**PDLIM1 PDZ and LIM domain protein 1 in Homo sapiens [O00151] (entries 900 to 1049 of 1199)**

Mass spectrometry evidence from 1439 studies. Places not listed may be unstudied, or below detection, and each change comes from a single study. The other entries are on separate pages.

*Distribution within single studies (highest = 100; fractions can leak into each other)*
- embryonic stem cells 100, 2102Ep cells 22, foreskin fibroblasts 7
- HFE cells 100, MKN cells 48, NUGC cells 30
- fractions of trophectoderm stem cells: whole 100, extracellular vesicles 29, nanovesicles 24
- CAL-33 cells 100, HEK293T cells 18, Jurkat cells 15, SK-N-AS cells 1
- white adipose tissue 100, stromal vascular fraction 91, adipocytes 39
- RPE1 cells 100, HEK293T cells 55, HCT116 cells 44, U2OS cells 15
- SNU-387 cells 100, HuH-6 cells 95, HuH-1 cells 59, Huh7 cells 59, down to HLF cells 10
- NCI-H1975 cells 100, A431 cells 71, LPS141 cells 65, NCI-H2030 cells 59, down to SK-MEL-2 cells 9
- Panc 10.05 cells 100, AsPC-1 cells 99, PANC-1 cells 75, SW1990 cells 74, down to MIA PaCa-2 cells 21
- GAMG cells 100, A549 cells 83, HEK293 cells 52, HepG2 cells 52, down to RKO cells 1
- SNU-387 cells 100, Huh-6 cells 97, HuH-1 cells 61, Huh7 cells 60, down to HLF cells 10
- NCI-H1437 cells culture medium 100, NCI-H1975 cells culture medium 86, NCI-H23 cells culture medium 20
- GIN28 cells membranes 100, GIN8 cells membranes 86, astrocytes membranes 60, GIN31 cells membranes 25
- pancreatic stellate cells 100, PANC-1 and stellate cell co-culture 52, PANC-1 cells 47
- KURAMOCHI cells 100, CaOV3 cells 58, NIH:OVCAR-3 cells 56, IGROV1 cells 34, down to JHOC-5 cells 5
- fractions of HEK293T cells: whole 100, microsomes 89, REEP5-positive ER membrane vesicles 24
- fractions of aorta: whole extract 100, anion exchange early peak 53, anion exchange late peak 35
- fractions of aorta: whole extract 100, heparin cation exchange peak 62, anion exchange late peak 24
- fractions of MDA-MB-231 cells: large extracellular vesicles 100, motile vesicles 66, small extracellular vesicles 65, blebbisomes 46

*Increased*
- PTGES3 CRISPRi knockdown vs control sgRNA, in human 22Rv1 prostate cancer cells expressing CRISPRi: 1.9-fold (n=3)
- actinomycin D + nutlin-3a vs untreated, in human A549 lung carcinoma cells (lysate): 1.7-fold (n=3)
- dexamethasone (1 µM, 48 h) vs untreated, in human A549 lung adenocarcinoma cells: 2.2-fold (n=4)
- SARS-CoV-2 infection (24 h) vs uninfected, in human A549-ACE2 cells: 1.3-fold (n=2)
- osteogenic induction for 14 days vs growth medium (day 0), mock control cells, in human ASC/TERT1 adipose-derived mesenchymal stem cells carrying an empty vector: 2.7-fold (n=3)
- osteogenic induction for 14 days vs growth medium (day 0), control shRNA cells, in human ASC/TERT1 adipose-derived mesenchymal stem cells carrying a control shRNA vector: 2.4-fold (n=3)
- EBV infection (7 days) vs uninfected, in primary B cells isolated from human peripheral blood and cultured: 1.7-fold (n=3)
- EBV infection (14 days) vs uninfected, in primary B cells isolated from human peripheral blood and cultured: 1.7-fold (n=3)
- EBV infection (28 days) vs uninfected, in primary B cells isolated from human peripheral blood and cultured: 1.5-fold (n=3)
- rare dermatological genetic disease patients vs control patients, in blood plasma from adult human patients with a rare dermatological genetic disease vs blood plasma from adult human control patients: 2.3-fold (n=5)
- SARS-CoV-2 infection (24 h) vs mock, in human Calu-3 cells: 1.4-fold (n=3)
- high-grade (degraded) vs low-grade (intact) cartilage from the same patients, in chondrocytes freshly isolated from knee cartilage of people with osteoarthritis: 1.5-fold (n=68)
- schizophrenia patient-derived vs healthy control-derived, in cerebral organoids (35-40 days in vitro) differentiated from human induced pluripotent stem cells: 1.4-fold (n=8)
- subarachnoid hemorrhage vs control, in cerebrospinal fluid from human patients: 3.4-fold (n=4)
- differentiated cells vs stem cells, in differentiated epithelial cells of human colon organoids grown in vitro vs stem cells of human colon organoids grown in vitro: 1.8-fold (n=3)
- 120 days of differentiation vs undifferentiated stem cells, in human neocortex-derived neuroepithelial stem cell cultures: 1.9-fold (n=2)
- embryoid body differentiation vs undifferentiated stem cells, in embryoid bodies differentiated from human HS980 embryonic stem cells vs human HS980 embryonic stem cells: 1.3-fold (n=3)
- eosinophilic esophagitis vs healthy control, in esophageal epithelial biopsies from adults: 1.7-fold (n=10)
- doxycycline-induced EWSR1-FLI1 knockdown vs untreated, in human EW-7 Ewing sarcoma cells with doxycycline-inducible EWSR1-FLI1 shRNA: 1.7-fold (n=3)
- hydrocortisone (2.75 µM, 48 h) vs vehicle, in human H1944 lung adenocarcinoma cells grown after hormone deprivation: 1.9-fold (n=3)
- BRG1 knockout after 8 months vs early time point, in human HCT116 colorectal cancer cells: 4.6-fold (n=2)
- non-peripartum cardiomyopathy vs healthy donors, in left ventricular myocardium of adult women: 1.5-fold (n=4)
- MRPS31 knockout vs wild type, in human HEK293 cells: 2.1-fold (n=4)
- ATP5F1B knockout vs wild type, in human HEK293 cells: 1.7-fold (n=3)
- HNF4A DNA-binding domain deletion vs wild type, at day 9, in hepatic progenitor cells (day 9 of differentiation) derived from human embryonic stem cells: 2.3-fold (n=4)
- ionizing radiation-induced senescence vs proliferating cells, in human hTERT RPE-1 retinal pigment epithelial cells: 2.3-fold (n=4)
- Zika virus infection vs mock, in empty-vector control cells, in human Huh7.5 hepatoma cells transduced with lentivirus: 1.8-fold (n=4)
- dengue virus 2 infection vs mock, in empty-vector control cells, in human Huh7.5 hepatoma cells transduced with lentivirus: 1.7-fold (n=5)
- induced hepatocytes vs iPSCs, both control, in induced hepatocytes differentiated from human iPSCs in culture vs human induced pluripotent stem cells: 2.2-fold (n=5)
- day 1 vs day 0 of neuronal differentiation, in H9 human embryonic stem cells differentiating into induced neurons by NGN2 induction: 1.4-fold (n=2)
- day 15 vs day 9 of differentiation, in human iPSC-derived NGN2-induced glial-free excitatory neurons (igNeurons) differentiated from iPSCs: 2.6-fold (n=3)
- ATG12 knockout vs wild type, in human H9 embryonic stem cell-derived induced neurons at day 20 of differentiation: 1.4-fold (n=4)
- lesional psoriasis skin vs healthy control skin, in laser-microdissected inner epidermis (excluding stratum corneum) of human skin biopsies: 1.5-fold (n=8)
- pro-fibrotic conditions (no bFGF, higher seeding density) vs control (bFGF), in decellularized extracellular matrix deposited by iPSC-derived cardiac fibroblasts: 5.7-fold (n=3)
- day 60 vs day 5 of maturation, wild type, in human iPSC-derived cardiomyocytes: 7.7-fold (n=3)
- iPSC-derived endothelial cells (day 21) vs undifferentiated iPSCs, in human iPSC-derived endothelial cells vs human induced pluripotent stem cells: 3-fold (n=3)
- day 17 of differentiation vs day 0, in human induced pluripotent stem cells differentiated into keratinocytes in culture: 4.7-fold (n=5)
- day 4 of differentiation vs day 0 iPSCs, in human Ff-I01 iPSCs differentiated into hepatocyte-like cells in 2D culture: 7.3-fold (n=2)
- day 7 of differentiation vs day 0 iPSCs, in human Ff-I01 iPSCs differentiated into hepatocyte-like cells in 2D culture: 6.3-fold (n=3)
- day 9 of differentiation vs day 0 iPSCs, in human Ff-I01 iPSCs differentiated into hepatocyte-like cells in 2D culture: 4.5-fold (n=3)
- day 11 of differentiation vs day 0 iPSCs, in human Ff-I01 iPSCs differentiated into hepatocyte-like cells in 2D culture: 2.4-fold (n=3); this study has 2 more such comparisons
- apical-out suspension culture vs Matrigel culture, both in differentiation medium for 6 days, in human jejunal enteroids derived from adult stem cells: 2.3-fold (n=4)
- erdafitinib-resistant vs parental, in human JMSU1 bladder cancer cells: 2.5-fold (n=3)
- chronic BRAF-inhibitor resistant vs parental, both DMSO-treated, in human K029A melanoma cells: 1.5-fold (n=3)
- severe alcohol-related hepatitis vs healthy liver, in RIPA-soluble protein fraction of human liver tissue: 1.8-fold (n=11)
- alcohol-related cirrhosis vs healthy liver, in RIPA-soluble protein fraction of human liver tissue: 1.6-fold (n=11)
- palbociclib (7 days) vs DMSO, in serum-containing medium, in human MDA-MB-231 breast cancer cells: 1.6-fold (n=2)
- palbociclib (7 days) vs DMSO, serum-free medium for the last 24 h, in human MDA-MB-231 breast cancer cells: 1.6-fold (n=3)
- palbociclib (7 days) vs DMSO, in serum-free culture medium of human MDA-MB-231 breast cancer cells: 1.3-fold (n=3)
- radioresistant vs parental (radiosensitive), in human MDA-MB-231 triple-negative breast cancer cells: 1.6-fold (n=3)
- doxycycline-induced EWSR1-FLI1 knockdown vs untreated, in human MHH-ES-1 Ewing sarcoma cells with doxycycline-inducible EWSR1-FLI1 shRNA: 3.4-fold (n=3)
- pancreatic ductal adenocarcinoma vs normal, in formalin-fixed paraffin-embedded pancreas tissue from people: 1.8-fold (n=9)
- 500 nM brequinar (7 days) vs DMSO, in human PaTu-8902 pancreatic cancer cells: 1.5-fold (n=3)
- 5 uM brequinar (7 days) vs DMSO, in human PaTu-8902 pancreatic cancer cells: 1.5-fold (n=3)
- castration-resistant LNCaP-AI vs hormone-naive LNCaP tumours, in orthotopic tumours from human LNCaP prostate cancer cells grown in the prostate of male nude mice: 4.4-fold (n=3)
- doxycycline-induced EWSR1-FLI1 knockdown vs untreated, in human RD-ES Ewing sarcoma cells with doxycycline-inducible EWSR1-FLI1 shRNA: 2-fold (n=3)
- 48 h after enzymatic dissociation vs undissociated monolayer, in human induced pluripotent stem cell-derived retinal pigment epithelium monolayers: 1.6-fold (n=3)
- doxycycline-induced EWSR1-FLI1 knockdown vs untreated, in human RH-1 Ewing sarcoma cells with doxycycline-inducible EWSR1-FLI1 shRNA: 2-fold (n=3)
- HFrEF without right ventricular dysfunction vs non-failing donor hearts, in right ventricular myocardium of human hearts: 2.1-fold (n=10)
- HFrEF with right ventricular dysfunction vs non-failing donor hearts, in right ventricular myocardium of human hearts: 2.3-fold (n=10)
- palbociclib 6 days vs 2 days, in human RPE1 cells arrested in G1 with palbociclib: 1.4-fold (n=3)
- FT671 vs DMSO, undifferentiated, in human SH-SY5Y neuroblastoma cells: 2.8-fold (n=3)
- doxycycline-induced EWSR1-FLI1 knockdown vs untreated, in human SK-ES-1 Ewing sarcoma cells with doxycycline-inducible EWSR1-FLI1 shRNA: 2.7-fold (n=3)
- 500 nM decitabine vs untreated, in human SKOV3-IP1 ovarian cancer cells: 2.6-fold (n=3)
- oxaliplatin vs untreated, both with OGT knockdown, in human SW620 colorectal cancer cells: 4.1-fold (n=3)
- reconditioning with whole blood vs decellularized, in tissue-engineered human veins: 2-fold (n=15)
- aging vs control, in human WI-38 fibroblast cells: 2.4-fold

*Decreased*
- 22Rv1 prostate cancer cells vs benign RWPE-1 cells, both in MEM, in human 22Rv1 prostate cancer cells vs human RWPE-1 benign prostate epithelial cells: 21-fold (n=3)
- dBET6-resistant vs parental, in human A1847 ovarian cancer cells: 1.8-fold (n=4)
- thalidomide-degrader-resistant vs parental, in human A1847 ovarian cancer cells: 2.3-fold (n=4)
- adrenocortical tumour vs normal adrenal tissue, in adrenal gland tissue from children: 2.5-fold (n=32)
- HIV-1 and SARS-CoV-2 co-infection vs mock, in primary human brain astrocytes cultured from healthy cortical tissue: 1.5-fold (n=3)
- EBV infection (2 days) vs uninfected, in primary B cells isolated from human peripheral blood and cultured: 1.5-fold (n=3)
- ERRα shRNA knockdown vs control shRNA, in human Caki-1 clear cell renal carcinoma cells: 2.1-fold (n=3)
- day 25 vs day 0 of differentiation, in human cerebral organoids derived from stem cells: 3.4-fold (n=4)
- day 43 vs day 0 of differentiation, in human cerebral organoids derived from stem cells: 4.6-fold (n=4)
- day 70 vs day 0 of differentiation, in human cerebral organoids derived from stem cells: 5.4-fold (n=4)
- day 120 vs day 0 of differentiation, in human cerebral organoids derived from stem cells: 5.4-fold (n=4)
- 96 h after BCR stimulation vs before stimulation, in primary chronic lymphocytic leukemia B cells from peripheral blood of patients, cultured ex vivo: 1.9-fold (n=6)
- colon tumour vs non-tumour mucosa, in extracellular vesicles isolated from the interstitium of human colon tissue: 2.6-fold (n=10)
- 1% O2 vs 20% O2 for 7 days, in primary human coronary artery endothelial cells cultured for 7 days: 2.1-fold (n=5)
- neurons vs neural progenitor cells, in cortical neurons differentiated from human induced pluripotent stem cells vs neural progenitor cells differentiated from human induced pluripotent stem cells: 2.4-fold (n=6)
- Torin plus ATR inhibitor vs Torin alone, in cultured human cells (FamC set): 1.4-fold (n=4)
- conversion into adipocyte-like cells vs non-converted fibroblasts, in normal human dermal fibroblasts cultured in vitro: 3.8-fold (n=6)
- 14 days of differentiation (PBS) vs undifferentiated, in human neural stem cells differentiated in culture for 14 days vs human neural stem cells in culture: 2.1-fold (n=3)
- 30 days of differentiation vs undifferentiated stem cells, in human neocortex-derived neuroepithelial stem cell cultures: 2.7-fold (n=3)
- 60 days of differentiation vs undifferentiated stem cells, in human neocortex-derived neuroepithelial stem cell cultures: 2.2-fold (n=3)
- embryoid bodies vs iPSCs, in embryoid bodies differentiated from human hi12 iPSCs vs human hi12 induced pluripotent stem cells: 1.6-fold (n=3)
- orthochromatic stage vs polychromatophilic stage, in FACS-sorted erythroid cells from in vitro differentiation of human CD34+ hematopoietic stem and progenitor cells: 1.7-fold (n=4)
- invasive carcinoma vs FOXJ1-negative epithelium, in laser-microdissected epithelial cells from human fallopian tube lesions and high-grade serous carcinoma: 1.8-fold (n=6)
- MG132 vs DMSO in complete medium, in human HEK293T cells: 1.9-fold (n=4)
- MG132 vs DMSO in cysteine-free medium, in human HEK293T cells: 2.1-fold (n=4)
- day 11 vs day 7 of culture, in human hematopoietic stem cells cultured ex vivo: 12-fold (n=4)
- day 12 of HC3X differentiation vs day 0 undifferentiated, in human induced pluripotent stem cells undergoing hepatogenic differentiation: 1.6-fold (n=4)
- HCMV infection (72 h) vs mock, in wild-type cells, in human HFF-1 foreskin fibroblasts: 1.7-fold (n=4)
- HCMV infection (72 h) vs mock, in ZAP knockout cells, in human HFF-1 foreskin fibroblasts: 1.8-fold (n=4)
- Torin2 (24 h) vs DMSO, in human HMC3 microglial cells: 1.7-fold (n=3)
- 10 µM DUBTAC A1 (48 h) vs DMSO, in human Huh7 cells: 2.8-fold (n=3)
- Ngn2-induced neurons (18 days) vs hiPSCs, in human hiPSC-derived Ngn2-induced neurons vs human hiPSCs: 5.5-fold (n=2)
- day 4 vs day 0 of neuronal differentiation, in H9 human embryonic stem cells differentiating into induced neurons by NGN2 induction: 1.6-fold (n=2)
- day 6 vs day 0 of neuronal differentiation, in H9 human embryonic stem cells differentiating into induced neurons by NGN2 induction: 2.4-fold (n=2)
- day 8 vs day 0 of neuronal differentiation, in H9 human embryonic stem cells differentiating into induced neurons by NGN2 induction: 3.2-fold (n=2)
- day 10 vs day 0 of neuronal differentiation, in H9 human embryonic stem cells differentiating into induced neurons by NGN2 induction: 3.9-fold (n=2)
- day 12 vs day 0 of neuronal differentiation, in H9 human embryonic stem cells differentiating into induced neurons by NGN2 induction: 5.2-fold (n=2)
- 9 days of differentiation vs undifferentiated iPSCs, in human iPSC-derived NGN2-induced glial-free excitatory neurons (igNeurons) differentiated from iPSCs: 45-fold (n=3)
- day 40 neurons vs undifferentiated iPSCs, in human iPSC-derived NGN2-induced glial-free excitatory neurons (igNeurons) differentiated from iPSCs: 5.2-fold (n=3)
- day 7 of neuronal induction vs undifferentiated iPSCs, in human iPSC-derived cells carrying doxycycline-inducible NGN2, cultured feeder-free: 24-fold (n=3)
- day 14 of neuronal induction vs undifferentiated iPSCs, in human iPSC-derived cells carrying doxycycline-inducible NGN2, cultured feeder-free: 54-fold (n=3)
- iPSC 201B7 vs parental dermal fibroblasts, in human induced pluripotent stem cells 201B7 vs human dermal fibroblasts HDF1388 in culture: 1.6-fold (n=3)
- aneurysm tissue without thrombus vs control aorta, in infrarenal abdominal aorta tissue from human adults: 4-fold (n=5)
- day 3 of neuronal differentiation vs undifferentiated iPSCs, in human KOLF2.1J iPSCs differentiated into neurons in culture: 2.7-fold (n=5)
- day 7 of neuronal differentiation vs undifferentiated iPSCs, in human KOLF2.1J iPSCs differentiated into neurons in culture: 10-fold (n=5)
- day 10 of neuronal differentiation vs undifferentiated iPSCs, in human KOLF2.1J iPSCs differentiated into neurons in culture: 14-fold (n=5)
- day 14 of neuronal differentiation vs undifferentiated iPSCs, in human KOLF2.1J iPSCs differentiated into neurons in culture: 13-fold (n=5); this study has 2 more such comparisons
- day 1 vs day 0 of doxycycline-induced NGN3 differentiation, in human NGN3-inducible iPSC-derived neurons (NGN3m line) differentiated in culture: 1.6-fold (n=3)
- day 3 vs day 0 of doxycycline-induced NGN3 differentiation, in human NGN3-inducible iPSC-derived neurons (NGN3m line) differentiated in culture: 3.8-fold (n=3)
- day 5 vs day 0 of doxycycline-induced NGN3 differentiation, in human NGN3-inducible iPSC-derived neurons (NGN3m line) differentiated in culture: 8.4-fold (n=3)
- day 5 vs day 3 of doxycycline-induced NGN3 differentiation, in human NGN3-inducible iPSC-derived neurons (NGN3m line) differentiated in culture: 2.2-fold (n=3)
- imatinib-resistant ImR vs parental K562, both drug-free, in human K562 chronic myeloid leukemia cells and their imatinib-resistant derivative ImR: 1.5-fold (n=4)
- imatinib vs untreated in K562, in human K562 chronic myeloid leukemia cells and their imatinib-resistant derivative ImR: 1.4-fold (n=4)
- chromophobe renal cell carcinoma tumour vs adjacent healthy kidney tissue, in adjacent non-tumour kidney tissue from patients with chromophobe renal cell carcinoma: 3-fold (n=10)
- differentiation day 3 (72 h) vs proliferating myoblasts (day -1), in immortalized human KM155C25 skeletal muscle satellite cells: 1.4-fold (n=3)
- differentiation day 4 (96 h) vs proliferating myoblasts (day -1), in immortalized human KM155C25 skeletal muscle satellite cells: 1.4-fold (n=3)
- LNCaP prostate cancer cells vs benign RWPE-1 cells, both in MEM, in human LNCaP prostate cancer cells vs human RWPE-1 benign prostate epithelial cells: 19-fold (n=3)
- lung tumor vs normal tumor-adjacent tissue, in lung tissue of non-small cell lung cancer patients: 1.7-fold (n=25)
- co-culture with neural progenitor cells vs spheroids alone, in human MCF-7 breast cancer cells FACS-sorted from 3D spheroids: 1.4-fold (n=4)
- long-term estrogen-deprived (LTED) vs parental, both serum-starved and unstimulated, in human MCF7 breast cancer cells: 1.8-fold (n=3)
- tamoxifen-resistant (TAMR) vs parental, both serum-starved and unstimulated, in human MCF7 breast cancer cells: 1.6-fold (n=3)
- tamoxifen-resistant (TAMR) cells with 4-hydroxytamoxifen vs parental cells in normal medium, in human MCF7 breast cancer cells: 1.7-fold (n=3)
- long-term estrogen deprivation vs parental regular medium, in human MCF7 breast cancer cells: 1.9-fold (n=3)
- differentiation time point 10 vs time point 1, in human iPSC-derived patterned motor neurons: 2.5-fold (n=2)